**cccB, Cytochrome c-551, Bacillus subtilis**

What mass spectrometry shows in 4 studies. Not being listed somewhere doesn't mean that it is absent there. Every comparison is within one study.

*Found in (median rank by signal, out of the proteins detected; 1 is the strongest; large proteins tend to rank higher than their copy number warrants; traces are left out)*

  cultured cells: rank 850 of 1800 (3 studies, 630 to 1400)
  pellicle biofilm: rank 1500 of 2500 (1 study)

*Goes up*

  Bacillus subtilis PY79 cells with stop codons in rsbRA and rsbS and deletion of other stressosome components | 3% ethanol (60 min) vs untreated, in rsbRA/rsbS stop-codon strain | quantified only in Stop ethanol (n=3)